**Proteome of untreated human iPSC-derived astrocytes from healthy donors (rows 1–334 of 7030)**

Induced pluripotent stem cells from two healthy control donors were differentiated into astrocytes in culture, plated on Geltrex and grown until about two-thirds confluent. Serum was then withdrawn for three days before the cells were lysed whole in SDS buffer and analysed by label-free data-independent acquisition. These untreated cells serve as the healthy reference for a study of astrocytes carrying the Parkinson's disease–causing A53T mutation in alpha-synuclein.

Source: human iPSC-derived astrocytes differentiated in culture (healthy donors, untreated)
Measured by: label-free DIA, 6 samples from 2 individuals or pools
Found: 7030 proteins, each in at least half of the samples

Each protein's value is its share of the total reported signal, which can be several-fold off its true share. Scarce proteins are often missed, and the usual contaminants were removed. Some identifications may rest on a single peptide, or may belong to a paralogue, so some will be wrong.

Vimentin (VIM)	4.9%
Actin, cytoplasmic 1 (ACTB/ACTG1/ACTG2/…)	4.9%
Tubulin alpha-4A chain (TUBA4A/TUBA1C)	1.9%
Tubulin alpha-1C chain (TUBA1C)	1.2%
Tubulin beta chain (TUBB/TUBB3/TUBB2A/…)	1.1%
Glyceraldehyde-3-phosphate dehydrogenase (GAPDH)	1.1%
Elongation factor 1-alpha 2 (EEF1A2)	1%
Annexin A2 (ANXA2)	1%
Pyruvate kinase PKM (PKM)	0.9%
Alpha-enolase (ENO1)	0.82%
Peptidyl-prolyl cis-trans isomerase A (PPIA)	0.67%
Myosin-9 (MYH9)	0.66%
Profilin-1 (PFN1)	0.63%
Tubulin beta-4A chain (TUBB4A/TUBB4B/TUBB3)	0.61%
Histone H4 (H4C1)	0.61%
Heat shock protein HSP 90-alpha (HSP90AA1/HSP90AB1)	0.59%
Histone H2B type 1-K (H2BC12/H2BC5/H2BC4/…)	0.54%
Heat shock protein HSP 90-beta (HSP90AB1)	0.43%
Histone H2AX (H2AX/H2AC21)	0.43%
Ubiquitin-ribosomal protein eS31 fusion protein (RPS27A/UBA52)	0.41%
Endoplasmic reticulum chaperone BiP (HSPA5/HSPA8/HSPA1L/…)	0.4%
Protein disulfide-isomerase A3 (PDIA3)	0.39%
Elongation factor 1-alpha 1 (EEF1A1)	0.39%
Fibronectin (FN1)	0.39%
Histone H3.3 (H3-3A)	0.38%
Prelamin-A/C (LMNA)	0.38%
Calreticulin (CALR)	0.37%
Heat shock cognate 71 kDa protein (HSPA8)	0.35%
Reticulon-4 (RTN4)	0.35%
Fructose-bisphosphate aldolase A (ALDOA)	0.34%
Tubulin alpha chain-like 3 (TUBAL3/TUBA4A/TUBA1C)	0.33%
14-3-3 protein theta (YWHAQ/YWHAB/SFN/…)	0.31%
Cofilin-1 (CFL1/CFL2)	0.31%
Galectin-1 (LGALS1)	0.3%
Heterogeneous nuclear ribonucleoproteins A2/B1 (HNRNPA2B1)	0.3%
Rho-related GTP-binding protein RhoC (RHOC/RHOA)	0.29%
Filamin-A (FLNA)	0.28%
14-3-3 protein zeta/delta (YWHAZ)	0.27%
Peptidyl-prolyl cis-trans isomerase B (PPIB)	0.26%
Solute carrier family 25 member 3 (SLC25A3)	0.26%
Alpha-actinin-4 (ACTN4/ACTN1)	0.24%
Large ribosomal subunit protein eL6 (RPL6)	0.24%
Serpin H1 (SERPINH1)	0.24%
Cathepsin D (CTSD)	0.24%
Protein disulfide-isomerase (P4HB)	0.23%
Gelsolin (GSN)	0.23%
Small ribosomal subunit protein uS3 (RPS3)	0.22%
5'-3' exonuclease PLD3 (PLD3)	0.22%
Elongation factor 2 (EEF2)	0.22%
Peroxiredoxin-1 (PRDX1/PRDX4)	0.21%
L-lactate dehydrogenase B chain (LDHB)	0.21%
ATP synthase F(1) complex subunit alpha, mitochondrial (ATP5F1A)	0.21%
High mobility group protein HMG-I/HMG-Y (HMGA1)	0.21%
Annexin A5 (ANXA5)	0.21%
Endoplasmin (HSP90B1)	0.21%
Heterogeneous nuclear ribonucleoprotein A1 (HNRNPA1)	0.2%
Triosephosphate isomerase (TPI1)	0.2%
Large ribosomal subunit protein uL4 (RPL4)	0.2%
Major vault protein (MVP)	0.2%
Histone H1.4 (H1-4/H1-3/H1-2)	0.19%
ADP/ATP translocase 2 (SLC25A5/SLC25A4/SLC25A6)	0.19%
Nucleophosmin (NPM1)	0.19%
ATP synthase F(1) complex subunit beta, mitochondrial (ATP5F1B)	0.19%
GTP-binding nuclear protein Ran (RAN)	0.18%
Small ribosomal subunit protein eS8 (RPS8)	0.18%
Transketolase (TKT)	0.18%
Laminin subunit beta-1 (LAMB1)	0.18%
WD repeat-containing protein 1 (WDR1)	0.18%
Small ribosomal subunit protein uS2 (RPSA)	0.17%
Filamin-B (FLNB)	0.17%
Eukaryotic initiation factor 4A-I (EIF4A1/EIF4A2)	0.17%
Phosphoglycerate kinase 1 (PGK1)	0.17%
Moesin (MSN)	0.17%
Large ribosomal subunit protein eL29 (RPL29)	0.16%
Beta-actin-like protein 2 (ACTBL2)	0.16%
Cytoskeleton-associated protein 4 (CKAP4)	0.16%
Cathepsin B (CTSB)	0.16%
60 kDa heat shock protein, mitochondrial (HSPD1)	0.16%
Elongation factor 1-gamma (EEF1G)	0.15%
Non-selective voltage-gated ion channel VDAC1 (VDAC1)	0.15%
Glycogen phosphorylase, liver form (PYGL/PYGB/PYGM)	0.15%
L-lactate dehydrogenase A chain (LDHA)	0.15%
Histone H1.5 (H1-5)	0.15%
Plectin (PLEC)	0.15%
Large ribosomal subunit protein eL22 (RPL22)	0.14%
Glutathione S-transferase P (GSTP1)	0.14%
Neuroblast differentiation-associated protein AHNAK (AHNAK)	0.14%
Small ribosomal subunit protein eS6 (RPS6)	0.14%
Large ribosomal subunit protein uL15 (RPL27A)	0.14%
Tropomyosin alpha-3 chain (TPM3/TPM2/TPM1/…)	0.14%
Large ribosomal subunit protein eL28 (RPL28)	0.13%
Large ribosomal subunit protein eL13 (RPL13)	0.13%
F-actin-capping protein subunit beta (CAPZB)	0.13%
Heterogeneous nuclear ribonucleoproteins C1/C2 (HNRNPC/RALYL)	0.13%
Large ribosomal subunit protein eL19 (RPL19)	0.13%
T-complex protein 1 subunit theta (CCT8)	0.13%
Large ribosomal subunit protein uL24 (RPL26/RPL26L1)	0.12%
Calnexin (CANX)	0.12%
Heterogeneous nuclear ribonucleoprotein U (HNRNPU)	0.12%
Rho GDP-dissociation inhibitor 1 (ARHGDIA)	0.12%
SH3 domain-binding glutamic acid-rich-like protein 3 (SH3BGRL3)	0.12%
Y-box-binding protein 1 (YBX1)	0.12%
Large ribosomal subunit protein eL18 (RPL18)	0.12%
Large ribosomal subunit protein eL8 (RPL7A)	0.12%
Heterogeneous nuclear ribonucleoprotein K (HNRNPK)	0.12%
Profilin-2 (PFN2)	0.12%
Large ribosomal subunit protein eL14 (RPL14)	0.12%
Keratin, type I cytoskeletal 18 (KRT18)	0.12%
Epiplakin (EPPK1/PLEC)	0.12%
Tubulin beta-2A chain (TUBB2A/TUBB2B)	0.12%
Putative nucleoside diphosphate kinase (NME2P1/NME1/NME2)	0.12%
Tubulin beta-3 chain (TUBB3/TUBB6)	0.12%
Transitional endoplasmic reticulum ATPase (VCP)	0.12%
Phosphoglycerate mutase 1 (PGAM1)	0.11%
Peroxiredoxin-2 (PRDX2/PRDX1)	0.11%
Small ribosomal subunit protein uS4 (RPS9)	0.11%
Fascin (FSCN1)	0.11%
Small ribosomal subunit protein RACK1 (RACK1)	0.11%
Large ribosomal subunit protein uL30 (RPL7)	0.11%
Lysosome-associated membrane glycoprotein 1 (LAMP1)	0.11%
Large ribosomal subunit protein uL23 (RPL23A)	0.11%
Microtubule-associated protein 4 (MAP4)	0.11%
Ezrin (EZR/MSN/RDX)	0.11%
Chloride intracellular channel protein 1 (CLIC1)	0.11%
Large ribosomal subunit protein uL13 (RPL13A)	0.11%
Large ribosomal subunit protein uL22 (RPL17)	0.1%
Annexin A6 (ANXA6)	0.1%
Filamin-C (FLNC)	0.1%
Laminin subunit gamma-1 (LAMC1)	0.1%
Tubulin beta-6 chain (TUBB6)	0.1%
Glycogen phosphorylase, brain form (PYGB)	0.1%
Malate dehydrogenase, mitochondrial (MDH2)	0.1%
Clathrin heavy chain 1 (CLTC)	0.1%
Large ribosomal subunit protein eL15 (RPL15)	0.1%
Heterogeneous nuclear ribonucleoprotein A3 (HNRNPA3)	0.1%
Alpha-actinin-1 (ACTN1)	0.1%
Small ribosomal subunit protein uS12 (RPS23)	0.1%
Neutral alpha-glucosidase AB (GANAB)	0.098%
Nucleolin (NCL)	0.098%
Large ribosomal subunit protein uL14 (RPL23)	0.097%
Septin-9 (SEPTIN9)	0.097%
Small ribosomal subunit protein eS25 (RPS25)	0.096%
Large ribosomal subunit protein uL18 (RPL5)	0.096%
Large ribosomal subunit protein eL32 (RPL32)	0.096%
Nucleoside diphosphate kinase A (NME1/NME2)	0.096%
Thioredoxin (TXN)	0.096%
Vinculin (VCL)	0.095%
Actin, alpha skeletal muscle (ACTA1)	0.095%
Heterogeneous nuclear ribonucleoprotein D0 (HNRNPD)	0.094%
Calumenin (CALU)	0.094%
High mobility group protein HMGI-C (HMGA2)	0.094%
Ubiquitin-like modifier-activating enzyme 1 (UBA1)	0.093%
Actin-related protein 2 (ACTR2)	0.093%
Protein disulfide-isomerase A4 (PDIA4)	0.092%
Succinate dehydrogenase [ubiquinone] iron-sulfur subunit, mitochondrial (SDHB)	0.092%
Small ribosomal subunit protein uS11 (RPS14)	0.091%
Peptidyl-prolyl cis-trans isomerase FKBP10 (FKBP10)	0.091%
Histone-lysine N-methyltransferase NSD2 (NSD2)	0.09%
Malate dehydrogenase, cytoplasmic (MDH1)	0.09%
Adenylyl cyclase-associated protein 1 (CAP1)	0.089%
Large ribosomal subunit protein eL27 (RPL27)	0.089%
Rab GDP dissociation inhibitor alpha (GDI1/GDI2)	0.089%
Large ribosomal subunit protein uL29 (RPL35)	0.088%
Tubulin beta-4B chain (TUBB4B)	0.088%
Small ribosomal subunit protein eS7 (RPS7)	0.088%
Eukaryotic initiation factor 4A-III (EIF4A3/EIF4A1/EIF4A2)	0.087%
Large ribosomal subunit protein uL2 (RPL8)	0.087%
Glutathione S-transferase omega-1 (GSTO1)	0.086%
Elongation factor Tu, mitochondrial (TUFM)	0.086%
ADP-ribosylation factor 3 (ARF3/ARF1)	0.083%
Non-selective voltage-gated ion channel VDAC2 (VDAC2)	0.083%
Integrin beta-1 (ITGB1)	0.083%
Ras-related protein Rab-13 (RAB13/RAB8A/RAB10/…)	0.082%
Protein disulfide-isomerase A6 (PDIA6)	0.082%
Myosin light chain 6B (MYL6B/MYL6)	0.082%
PRA1 family protein 3 (ARL6IP5)	0.081%
Peroxiredoxin-6 (PRDX6)	0.081%
Large ribosomal subunit protein uL3 (RPL3)	0.08%
Ras-related protein Rab-33B (RAB33B)	0.08%
Fatty acid synthase (FASN)	0.08%
Calpain-2 catalytic subunit (CAPN2)	0.079%
Annexin A1 (ANXA1)	0.079%
Calponin-3 (CNN3/CNN2)	0.079%
Actin, gamma-enteric smooth muscle (ACTG2/ACTA1)	0.078%
Large ribosomal subunit protein uL10 (RPLP0)	0.077%
Myosin regulatory light polypeptide 9 (MYL9)	0.077%
Stress-70 protein, mitochondrial (HSPA9)	0.077%
6-phosphogluconate dehydrogenase, decarboxylating (PGD)	0.077%
F-actin-capping protein subunit alpha-1 (CAPZA1)	0.077%
Caldesmon (CALD1)	0.077%
Src substrate cortactin (CTTN)	0.076%
Dihydropyrimidinase-related protein 1 (CRMP1/DPYSL2)	0.076%
Synaptic vesicle membrane protein VAT-1 homolog (VAT1)	0.076%
Dolichyl-diphosphooligosaccharide--protein glycosyltransferase subunit 1 (RPN1)	0.076%
14-3-3 protein beta/alpha (YWHAB)	0.074%
Small ribosomal subunit protein eS4, X isoform (RPS4X)	0.074%
Heat shock protein beta-1 (HSPB1)	0.073%
Macrophage migration inhibitory factor (MIF)	0.072%
Thymosin beta-4 (TMSB4X/TMSB10)	0.072%
Signal peptide peptidase (HM13)	0.072%
Small ribosomal subunit protein eS24 (RPS24)	0.071%
14-3-3 protein gamma (YWHAG)	0.071%
Coactosin-like protein (COTL1)	0.07%
Myosin light polypeptide 6 (MYL6)	0.069%
Glucose-6-phosphate isomerase (GPI)	0.069%
Interleukin enhancer-binding factor 3 (ILF3)	0.069%
Ubiquitin carboxyl-terminal hydrolase isozyme L1 (UCHL1)	0.069%
Large ribosomal subunit protein eL34 (RPL34)	0.069%
14-3-3 protein epsilon (YWHAE)	0.068%
Large ribosomal subunit protein uL5 (RPL11)	0.068%
CD63 antigen (CD63)	0.068%
Adenylyl cyclase-associated protein 2 (CAP2/CAP1)	0.066%
Small ribosomal subunit protein uS5 (RPS2)	0.066%
Ras-related protein Rab-1A (RAB1A/RAB1B)	0.066%
Phosphatidylethanolamine-binding protein 1 (PEBP1)	0.066%
Proteasome subunit alpha type-7 (PSMA7)	0.066%
Microtubule-associated protein 1B (MAP1B)	0.066%
Clathrin heavy chain 2 (CLTCL1/CLTC)	0.066%
NADH-cytochrome b5 reductase 3 (CYB5R3)	0.065%
Small ribosomal subunit protein eS28 (RPS28)	0.065%
Citrate synthase, mitochondrial (CS)	0.065%
Small ribosomal subunit protein uS8 (RPS15A)	0.065%
Ras-related protein Rab-7a (RAB7A)	0.065%
Caveolae-associated protein 1 (CAVIN1)	0.064%
Guanine nucleotide-binding protein G(i) subunit alpha-2 (GNAI2)	0.064%
Septin-2 (SEPTIN2)	0.064%
Large ribosomal subunit protein eL33 (RPL35A)	0.064%
Stress-induced-phosphoprotein 1 (STIP1)	0.064%
Large ribosomal subunit protein uL16 (RPL10)	0.064%
ATP-binding cassette sub-family B member 6 (ABCB6)	0.063%
Small ribosomal subunit protein uS13 (RPS18)	0.063%
Large ribosomal subunit protein eL21 (RPL21)	0.063%
Transforming growth factor-beta-induced protein ig-h3 (TGFBI)	0.063%
Eukaryotic translation initiation factor 6 (EIF6)	0.063%
Ras GTPase-activating-like protein IQGAP1 (IQGAP1)	0.063%
Large ribosomal subunit protein eL24 (RPL24)	0.063%
DNA topoisomerase 1 (TOP1)	0.063%
Trifunctional enzyme subunit beta, mitochondrial (HADHB)	0.062%
Large ribosomal subunit protein uL6 (RPL9)	0.062%
Spectrin beta chain, non-erythrocytic 1 (SPTBN1)	0.062%
T-complex protein 1 subunit gamma (CCT3)	0.062%
Eukaryotic translation initiation factor 5A-1 (EIF5A/EIF5A2)	0.061%
Non-POU domain-containing octamer-binding protein (NONO)	0.061%
Actin-related protein 3 (ACTR3)	0.061%
Thy-1 membrane glycoprotein (THY1)	0.061%
Nidogen-1 (NID1)	0.061%
Dihydropyrimidinase-related protein 2 (DPYSL2)	0.061%
Proteasome subunit alpha type-6 (PSMA6)	0.061%
10 kDa heat shock protein, mitochondrial (HSPE1)	0.061%
Glucose-6-phosphate 1-dehydrogenase (G6PD)	0.06%
Small ribosomal subunit protein uS10 (RPS20)	0.06%
Guanine nucleotide-binding protein G(I)/G(S)/G(T) subunit beta-1 (GNB1/GNB2/GNB4)	0.059%
Large ribosomal subunit protein eL36 (RPL36)	0.059%
RNA-binding motif protein, X chromosome (RBMX/RBMXL1)	0.058%
Centrosome-associated protein ALMS1 (ALMS1)	0.058%
ATP-citrate synthase (ACLY)	0.058%
Splicing factor, proline- and glutamine-rich (SFPQ/NONO)	0.058%
Small ribosomal subunit protein eS26 (RPS26)	0.058%
ADP-ribosylation factor 4 (ARF4)	0.058%
Actin-related protein 2/3 complex subunit 4 (ARPC4)	0.058%
Glucosidase 2 subunit beta (PRKCSH)	0.057%
Small ribosomal subunit protein eS1 (RPS3A)	0.057%
Heterogeneous nuclear ribonucleoprotein M (HNRNPM)	0.057%
Insulin-like growth factor 2 mRNA-binding protein 3 (IGF2BP3/IGF2BP1/IGF2BP2)	0.057%
Small ribosomal subunit protein uS9 (RPS16)	0.057%
Large ribosomal subunit protein uL1 (RPL10A)	0.057%
Ras-related protein Rab-5A (RAB5A/RAB5C/RAB5B)	0.056%
Adenine phosphoribosyltransferase (APRT)	0.056%
Collagen alpha-1(XVIII) chain (COL18A1)	0.056%
Large ribosomal subunit protein eL20 (RPL18A)	0.056%
Nascent polypeptide-associated complex subunit alpha, muscle-specific form (NACA)	0.055%
Peroxiredoxin-5, mitochondrial (PRDX5)	0.055%
Myosin regulatory light chain 12B (MYL12B/MYL12A)	0.055%
Nucleosome assembly protein 1-like 1 (NAP1L1)	0.055%
Trifunctional enzyme subunit alpha, mitochondrial (HADHA)	0.055%
Ras-related C3 botulinum toxin substrate 2 (RAC2/RAC3/RAC1)	0.055%
Collagen alpha-1(I) chain (COL1A1)	0.054%
Kinesin-like protein KIF20B (KIF20B)	0.054%
Small ribosomal subunit protein eS27 (RPS27/RPS27L)	0.054%
Actin-related protein 2/3 complex subunit 2 (ARPC2)	0.054%
Drebrin (DBN1)	0.054%
Glutamate dehydrogenase 1, mitochondrial (GLUD1)	0.054%
Rab GDP dissociation inhibitor beta (GDI2)	0.054%
Superoxide dismutase [Cu-Zn] (SOD1)	0.053%
F-actin-capping protein subunit alpha-2 (CAPZA2/CAPZA1)	0.053%
Tropomyosin alpha-4 chain (TPM4)	0.053%
Ras-related protein Rab-11A (RAB11A/RAB11B)	0.053%
Large ribosomal subunit protein eL30 (RPL30)	0.053%
T-complex protein 1 subunit zeta (CCT6A)	0.052%
Heat shock 70 kDa protein 4 (HSPA4)	0.052%
Myristoylated alanine-rich C-kinase substrate (MARCKS)	0.052%
Peptidyl-prolyl cis-trans isomerase FKBP1A (FKBP1A)	0.052%
Thymosin beta-10 (TMSB10)	0.052%
Proliferation-associated protein 2G4 (PA2G4)	0.052%
Elongation factor 1-delta (EEF1D)	0.052%
Parkinson disease protein 7 (PARK7)	0.051%
Thioredoxin domain-containing protein 5 (TXNDC5)	0.051%
Caveolin-1 (CAV1)	0.051%
Heterogeneous nuclear ribonucleoprotein H (HNRNPH1/HNRNPF/HNRNPH2)	0.051%
Adipocyte plasma membrane-associated protein (APMAP)	0.05%
Talin-1 (TLN1)	0.05%
Poly(rC)-binding protein 1 (PCBP1)	0.049%
Cytoplasmic dynein 1 heavy chain 1 (DYNC1H1)	0.049%
Staphylococcal nuclease domain-containing protein 1 (SND1)	0.049%
4'-phosphopantetheine phosphatase (PANK4)	0.049%
T-complex protein 1 subunit eta (CCT7)	0.049%
Laminin subunit alpha-1 (LAMA1)	0.049%
Plastin-3 (PLS3)	0.049%
Protein SET (SET)	0.049%
T-complex protein 1 subunit delta (CCT4)	0.049%
Dolichyl-diphosphooligosaccharide--protein glycosyltransferase subunit 2 (RPN2)	0.048%
Small ribosomal subunit protein uS15 (RPS13)	0.048%
Dystonin (DST)	0.048%
Large ribosomal subunit protein eL42 (RPL36A/RPL36AL)	0.048%
Serine/arginine-rich splicing factor 3 (SRSF3)	0.048%
BTB/POZ domain-containing protein KCTD12 (KCTD12)	0.047%
Large ribosomal subunit protein eL31 (RPL31)	0.047%
Serine/arginine-rich splicing factor 1 (SRSF1)	0.047%
HLA class I histocompatibility antigen, B alpha chain (HLA-B/HLA-C)	0.047%
Calmodulin-1 (CALM1/CALM2/CALM3)	0.047%
5'-nucleotidase (NT5E)	0.046%
Small ribosomal subunit protein uS17 (RPS11)	0.046%
Protein ERGIC-53 (LMAN1)	0.046%
Lysosome-associated membrane glycoprotein 2 (LAMP2)	0.046%
Prohibitin-2 (PHB2)	0.046%
Transmembrane emp24 domain-containing protein 2 (TMED2)	0.045%
High mobility group protein B1 (HMGB1)	0.045%
Plasminogen activator inhibitor 1 (SERPINE1)	0.045%
Transcription intermediary factor 1-beta (TRIM28)	0.045%
X-ray repair cross-complementing protein 6 (XRCC6)	0.045%
Heat shock 70 kDa protein 1A (HSPA1A/HSPA1B)	0.045%
Small ribosomal subunit protein eS4, Y isoform 1 (RPS4Y1/RPS4X/RPS4Y2)	0.045%
Proteasome subunit alpha type-1 (PSMA1)	0.045%
Coronin-1C (CORO1C)	0.044%

The most abundant proteins are cytoskeletal, led by vimentin, actin and tubulins, with glycolytic enzymes, chaperones, histones and ER folding proteins such as BiP, PDIA3 and calreticulin close behind. Fibronectin and collagen-processing Serpin H1 reflect the matrix-producing character of these cultured glial cells. The six replicates come from only two donors, so they are not six independent individuals.